## enol-1 (Enolase) in Caenorhabditis elegans

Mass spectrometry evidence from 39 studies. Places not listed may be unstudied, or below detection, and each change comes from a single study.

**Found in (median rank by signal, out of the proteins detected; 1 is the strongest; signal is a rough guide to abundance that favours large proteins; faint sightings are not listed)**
  dauer larva | #6 of 3100 (1 study)
  larva | #18 of 3300 (1 study)
  whole worm | #25 of 1400 (1 study)
  embryo | #34 of 1900 (1 study)
  gravid adult | #46 of 3400 (1 study)
  whole body | #85 of 4700 (11 studies, middle half 23 to 120)
  whole animal | #86 of 4300 (5 studies, 21 to 250)
  whole organism | #95 of 3800 (7 studies, 50 to 340)
  young adult | #96 of 3000 (4 studies, 31 to 170)
  L4 larva | #110 of 3800 (2 studies, 75 to 140)
  gonad | #110 of 2500 (1 study)
  germline | #76 of 720 (1 study)
  adult worm | #160 of 2100 (1 study)
  intestine | #170 of 2100 (1 study)
  whole body (Caenorhabditis elegans with Salmonella enterica) | #100 of 320 (1 study)

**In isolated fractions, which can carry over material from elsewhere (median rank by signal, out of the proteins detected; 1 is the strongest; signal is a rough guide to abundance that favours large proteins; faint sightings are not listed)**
  whole-animal lysate, soluble fraction | #7 of 4000 (1 study)
  whole animal, insoluble fraction | #29 of 3900 (1 study)
  whole animal, polysomes | #110 of 2900 (1 study)
  larva, soluble fraction | #110 of 790 (1 study)
  whole-animal lysate, insoluble fraction | #250 of 2700 (1 study)
  L4 larva, mitochondria | #400 of 5900 (1 study)

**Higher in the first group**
  adult day 5 vs adult day 1 — single whole adult Caenorhabditis elegans worms — 1.6-fold (n=11)
  added Sip1 vs no added chaperone — insoluble fraction of lysate from non-synchronized hsp-17 deletion Caenorhabditis elegans heated at 37 °C — 3.3-fold (n=4)
  day 5 vs day 1 of adulthood, wild type — whole adult C. elegans worms — 1.5-fold (n=4)
  daf-2(e1370) vs wild type, both at day 15 of adulthood — whole adult C. elegans worms — 2.1-fold (n=4)
  rpn-6 RNAi vs empty vector RNAi — whole day 5 adult Caenorhabditis elegans worms — 2.1-fold (n=3)

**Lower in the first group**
  day 6 vs day 0, wild type — insoluble protein aggregates from Caenorhabditis elegans — 2.7-fold (n=3)
  added Hsp16.2 vs no added chaperone — insoluble fraction of lysate from non-synchronized hsp-17 deletion Caenorhabditis elegans heated at 37 °C — 1.6-fold (n=4)
  day 15 vs day 1 of adulthood, wild type — whole adult C. elegans worms — 2-fold (n=4)
  200 µg/mL silica nanoparticles vs water mock control — whole 4-day-old adult Caenorhabditis elegans EG1285 unc-47p::GFP GABAergic reporter worms — 1.8-fold (n=6)

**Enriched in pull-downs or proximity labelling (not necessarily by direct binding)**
  telomeric DNA (TTAGGC)n pull-down vs control DNA (AGGTCA)n pull-down — biotinylated DNA pull-downs from nuclear-enriched extracts of gravid adult Caenorhabditis elegans — 2.6-fold (n=8, technical repeats)
  MSTR-1::TurboID pull-down vs wild-type N2 (no TurboID) — streptavidin pull-downs from L4-stage Caenorhabditis elegans worms grown on OP50 with biotin at 25 C — 6.9-fold (n=3)
  GCN-1 pull-down vs N2 control — GFP-Trap pull-downs from Caenorhabditis elegans — 2.1-fold (n=3)